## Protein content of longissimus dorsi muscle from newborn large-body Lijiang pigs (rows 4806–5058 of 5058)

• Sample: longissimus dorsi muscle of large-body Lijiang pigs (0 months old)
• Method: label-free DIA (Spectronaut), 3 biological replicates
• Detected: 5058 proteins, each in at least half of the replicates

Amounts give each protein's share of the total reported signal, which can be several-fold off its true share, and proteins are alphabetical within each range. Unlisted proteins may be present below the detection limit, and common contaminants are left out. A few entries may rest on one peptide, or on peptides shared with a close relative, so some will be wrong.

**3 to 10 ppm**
Symbol	Protein
ABAT	4-aminobutyrate aminotransferase
ACAP2	ArfGAP with coiled-coil, ankyrin repeat and PH domains 2
ADAM9	ADAM metallopeptidase domain 9
ADGRG1	adhesion G protein-coupled receptor G1
ANAPC4	anaphase promoting complex subunit 4
AQR	aquarius intron-binding spliceosomal factor
ARG1	Arginase-1
ARRB2	arrestin beta 2
ATRX	ATRX chromatin remodeler
BORCS6	BLOC-1 related complex subunit 6
BRAP	BRCA1 associated protein
BRD4	bromodomain containing 4
BYSL	bystin like
C5orf63	chromosome 2 C5orf63 homolog
CAMK1D	calcium/calmodulin dependent protein kinase ID
CCDC86	coiled-coil domain containing 86
CCM2	CCM2 scaffold protein
CDK9	cyclin dependent kinase 9
CETN3	centrin 3
CHD1L	chromodomain helicase DNA binding protein 1 like
CLP1	cleavage factor polyribonucleotide kinase subunit 1
CNST	consortin, connexin sorting protein
CPXM2	carboxypeptidase X, M14 family member 2
CRLS1	cardiolipin synthase 1
CSF1R	colony stimulating factor 1 receptor
CTSA	cathepsin A
DAB2IP	DAB2 interacting protein
DHX16	Pre-mRNA-splicing factor ATP-dependent RNA helicase DHX16
DNAAF10	dynein axonemal assembly factor 10
DPF3	double PHD fingers 3
EBF2	EBF transcription factor 2
EIF2D	eukaryotic translation initiation factor 2D
EIF4E3	eukaryotic translation initiation factor 4E family member 3
EML3	EMAP like 3
ENSSSCP00000003097.3	
ENSSSCP00000007308.3	
ENSSSCP00000016605.4	
ENSSSCP00000022936.4	
ENSSSCP00000033210.3	myosin phosphatase Rho interacting protein
ENSSSCP00000039799.2	
ENSSSCP00000040761.3	
ENSSSCP00000044694.1	
ENSSSCP00000062056.1	mitochondrial ribosomal protein L27
ENSSSCP00000076123.1	
ENSSSCP00000078289.1	
F11R	F11 receptor
FBN3	fibrillin 3
FER	FER tyrosine kinase
GATAD2A	GATA zinc finger domain containing 2A
GCLC	glutamate-cysteine ligase catalytic subunit
GEMIN4	gem nuclear organelle associated protein 4
GORASP1	golgi reassembly stacking protein 1
GPATCH11	G-patch domain containing 11
GPRC5C	G protein-coupled receptor class C group 5 member C
GTDC1	glycosyltransferase like domain containing 1
HBM	hemoglobin subunit mu
HDAC5	histone deacetylase 5
HSPA4L	heat shock protein family A (Hsp70) member 4 like
KIAA0513	
KRT19	keratin 19
KYNU	kynureninase
LRRC14	leucine rich repeat containing 14
MAPK7	mitogen-activated protein kinase 7
MED11	mediator complex subunit 11
MED23	mediator complex subunit 23
MED24	mediator complex subunit 24
METTL17	methyltransferase like 17
MGST1	Microsomal glutathione S-transferase 1
MLF2	myeloid leukemia factor 2
MLST8	MTOR associated protein, LST8 homolog
MPDZ	multiple PDZ domain crumbs cell polarity complex component
MTSS2	MTSS I-BAR domain containing 2
NAA35	N-alpha-acetyltransferase 35, NatC auxiliary subunit
NDUFAF5	NADH:ubiquinone oxidoreductase complex assembly factor 5
NOTCH2	notch receptor 2
NRDC	nardilysin convertase
OAS2	2'-5'-oligoadenylate synthetase 2
OR13C4	olfactory receptor family 13 subfamily C member 4
PALD1	phosphatase domain containing paladin 1
PCYOX1L	prenylcysteine oxidase 1 like
PDSS2	decaprenyl diphosphate synthase subunit 2
PECR	peroxisomal trans-2-enoyl-CoA reductase
PGPEP1	pyroglutamyl-peptidase I
PLCG2	phospholipase C gamma 2
PML	PML nuclear body scaffold
PPP1R11	protein phosphatase 1 regulatory inhibitor subunit 11
PRMT9	protein arginine methyltransferase 9
RBM12B	RNA binding motif protein 12B
RELL1	RELT like 1
RFK	riboflavin kinase
RFTN2	raftlin family member 2
RICTOR	RPTOR independent companion of MTOR complex 2
RMND1	required for meiotic nuclear division 1 homolog
RNF214	ring finger protein 214
SAFB2	scaffold attachment factor B2
SCO2	synthesis of cytochrome C oxidase 2
SERINC1	serine incorporator 1
SESTD1	SEC14 and spectrin domain containing 1
SH3PXD2A	SH3 and PX domains 2A
SIKE1	suppressor of IKBKE 1
SLC1A3	solute carrier family 1 member 3
SLC7A6OS	solute carrier family 7 member 6 opposite strand
SMIM4	small integral membrane protein 4
SNX7	sorting nexin 7
SP2	Sp2 transcription factor
SS18	SS18 subunit of BAF chromatin remodeling complex
STAT2	Signal transducer and activator of transcription 2
STX1B	syntaxin 1B
STX2	syntaxin 2
SUMF2	sulfatase modifying factor 2
TCN2	transcobalamin 2
TDRD3	tudor domain containing 3
THOC7	THO complex 7
TNFAIP2	TNF alpha induced protein 2
TRIQK	triple QxxK/R motif containing
TSR2	TSR2 ribosome maturation factor
UBR7	ubiquitin protein ligase E3 component n-recognin 7
USP38	ubiquitin specific peptidase 38
UTP4	UTP4 small subunit processome component
VIRMA	vir like m6A methyltransferase associated
WDR81	WD repeat domain 81
XAB2	XPA binding protein 2
YBX2	Y-box binding protein 2

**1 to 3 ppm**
Id	Name
AATF	apoptosis antagonizing transcription factor
ADAM17	ADAM metallopeptidase domain 17
ADCY9	adenylate cyclase 9
ANGEL2	angel homolog 2
AP5B1	adaptor related protein complex 5 subunit beta 1
ARL2BP	ADP ribosylation factor like GTPase 2 binding protein
ARL6IP4	ADP ribosylation factor like GTPase 6 interacting protein 4
ASB2	ankyrin repeat and SOCS box containing 2
C6orf136	chromosome 6 open reading frame 136
C8B	complement C8 beta chain
CCDC28A	coiled-coil domain containing 28A
CCDC51	coiled-coil domain containing 51
CDC42EP2	CDC42 effector protein 2
CDKN2AIPNL	CDKN2A interacting protein N-terminal like
CHAC2	ChaC glutathione specific gamma-glutamylcyclotransferase 2
DAXX	death domain associated protein
DCHS1	dachsous cadherin-related 1
DENND6A	DENN domain containing 6A
DHX32	DEAH-box helicase 32 (putative)
DHX8	DEAH-box helicase 8
DPF2	double PHD fingers 2
DPH6	diphthamine biosynthesis 6
EBNA1BP2	EBNA1 binding protein 2
EHMT1	euchromatic histone lysine methyltransferase 1
EIPR1	EARP complex and GARP complex interacting protein 1
ENSSSCP00000000205.4	
ENSSSCP00000003044.3	
ENSSSCP00000005633.4	
ENSSSCP00000007465.4	integrator complex subunit 10
ENSSSCP00000009120.3	cell growth regulator with EF-hand domain 1
ENSSSCP00000010053.3	
ENSSSCP00000012989.4	
ENSSSCP00000016586.4	SLIT-ROBO Rho GTPase activating protein 2
ENSSSCP00000018167.4	
ENSSSCP00000037262.2	
ENSSSCP00000042901.3	
ENSSSCP00000046231.2	
ENSSSCP00000055900.1	H2B clustered histone 21
ENSSSCP00000057344.2	
ENSSSCP00000062397.1	
ENSSSCP00000065195.1	
ENSSSCP00000075843.1	matrix remodeling associated 7
EPHA2	EPH receptor A2
FAM185A	family with sequence similarity 185 member A
FIBP	FGF1 intracellular binding protein
FRYL	FRY like transcription coactivator
ILRUN	inflammation and lipid regulator with UBA-like and NBR1-like domains
INTS14	integrator complex subunit 14
INTS15	integrator complex subunit 15
JUNB	JunB proto-onco, AP-1 transcription factor subunit
KATNB1	katanin regulatory subunit B1
KIF5C	kinesin family member 5C
KLHDC3	kelch domain containing 3
LOXL3	lysyl oxidase like 3
MAD2L1BP	MAD2L1 binding protein
MALSU1	mitochondrial assembly of ribosomal large subunit 1
MED12	mediator complex subunit 12
MIB2	MIB E3 ubiquitin protein ligase 2
MINPP1	multiple inositol-polyphosphate phosphatase 1
MTARC1	mitochondrial amidoxime reducing component 1
MYLK3	myosin light chain kinase 3
NMD3	NMD3 ribosome export adaptor
NOP53	NOP53 ribosome biosis factor
NQO1	NAD(P)H quinone dehydrogenase 1
NUDT22	nudix hydrolase 22
OLFM1	olfactomedin 1
OXLD1	oxidoreductase like domain containing 1
PAWR	pro-apoptotic WT1 regulator
PDCD11	programmed cell death 11
PEBP4	phosphatidylethanolamine binding protein 4
PHACTR2	phosphatase and actin regulator 2
POLD2	DNA polymerase delta 2, accessory subunit
PPP1R10	Serine/threonine-protein phosphatase 1 regulatory subunit 10
PRKDC	protein kinase, DNA-activated, catalytic subunit
PRRC2A	proline rich coiled-coil 2A
RANBP6	RAN binding protein 6
RBM28	RNA binding motif protein 28
RBM38	RNA binding motif protein 38
RFESD	Rieske Fe-S domain containing
SARAF	store-operated calcium entry associated regulatory factor
SCRIB	scribble planar cell polarity protein
SEPSECS	Sep (O-phosphoserine) tRNA:Sec (selenocysteine) tRNA synthase
SLC9B2	solute carrier family 9 member B2
SMC6	structural maintenance of chromosomes 6
SMG1	SMG1 nonsense mediated mRNA decay associated PI3K related kinase
SNX16	sorting nexin 16
SORT1	sortilin 1
SPATA20	spermatosis associated 20
SPP2	secreted phosphoprotein 2
SSNA1	SS nuclear autoantigen 1
STK33	serine/threonine kinase 33
TCF4	transcription factor 4
TEAD4	TEA domain transcription factor 4
TMEM41B	transmembrane protein 41B
TNIP1	TNFAIP3 interacting protein 1
TNRC6B	trinucleotide repeat containing adaptor 6B
TRAK1	trafficking kinesin protein 1
TRIM3	tripartite motif containing 3
TRRAP	transformation/transcription domain associated protein
TSPAN7	tetraspanin 7
TUBGCP4	tubulin gamma complex associated protein 4
UBA52	ubiquitin A-52 residue ribosomal protein fusion product 1
UBE2G2	ubiquitin conjugating enzyme E2 G2
UBLCP1	ubiquitin like domain containing CTD phosphatase 1
UCK2	uridine-cytidine kinase 2
UCP2	uncoupling protein 2
UROS	uroporphyrinogen III synthase
VEZF1	vascular endothelial zinc finger 1
VPS50	VPS50 subunit of EARP/GARPII complex
WFDC2	WAP four-disulfide core domain protein 2
ZC3H18	zinc finger CCCH-type containing 18
ZHX3	zinc fingers and homeoboxes 3
ZNF503	zinc finger protein 503

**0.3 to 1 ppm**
Id	Description
ANKRD27	ankyrin repeat domain 27
BMS1	BMS1 ribosome biosis factor
C2orf76	chromosome 15 C2orf76 homolog
CALCRL	calcitonin receptor like receptor
DOP1A	DOP1 leucine zipper like protein A
ENSSSCP00000046727.3	
ENSSSCP00000051586.3	
MINK1	misshapen like kinase 1
POLR1A	RNA polymerase I subunit A
PSMB8	proteasome 20S subunit beta 8
RRP36	
SEC31B	SEC31 homolog B, COPII coat complex component
SURF6	surfeit 6
TSC1	TSC complex subunit 1
VGLL2	vestigial like family member 2
ZNF330	zinc finger protein 330

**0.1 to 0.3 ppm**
Gene	Protein name
CASC3	CASC3 exon junction complex subunit